Title: Escherichia coli ypdB – Transcriptional regulatory protein YpdB [P0AE39]

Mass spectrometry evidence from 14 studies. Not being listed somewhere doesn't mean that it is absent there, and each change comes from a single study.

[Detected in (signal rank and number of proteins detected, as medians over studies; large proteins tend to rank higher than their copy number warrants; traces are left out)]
cultured cells (Escherichia coli with Escherichia virus T7) | rank 1500 of 2700 (1 study)
cultured cells | rank 1400 of 2300 (13 studies, middle half 1300 to 1500)

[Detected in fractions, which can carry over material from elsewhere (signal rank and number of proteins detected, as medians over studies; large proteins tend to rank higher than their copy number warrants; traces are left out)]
cultured cells, protein aggregates | rank 670 of 2400 (1 study)

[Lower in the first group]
editing-deficient IleRS vs wild-type IleRS, both with clpB deletion and valine added — Escherichia coli K-12 cells — 2× (n=4)
valine added vs no addition, editing-deficient IleRS with clpB deletion — Escherichia coli K-12 cells — 1.7× (n=4)
valine added vs no addition, editing-deficient IleRS — Escherichia coli K-12 cells — 1.7× (n=4)
norvaline added vs no addition, editing-deficient IleRS — Escherichia coli K-12 cells — 1.6× (n=4)
hfq deletion vs wild type — Escherichia coli K-12 MG1655 cells grown in Gutnick minimal medium and nitrogen-starved for 24 h — 2× (n=3)